## 4-Acetylphenyl sulfate

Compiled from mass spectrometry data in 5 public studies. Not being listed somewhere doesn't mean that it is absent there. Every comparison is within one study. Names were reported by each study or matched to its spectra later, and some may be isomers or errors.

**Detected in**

- blood plasma (Homo sapiens) | 3 studies
- urine (Homo sapiens) | 1 study
- blood plasma (Mus musculus) | 1 study
- right ventricle (Rattus norvegicus) | 1 study

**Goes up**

- 4-day vegetarian diet vs habitual omnivorous diet — urine of healthy omnivorous adult women — 2.7× (n=35)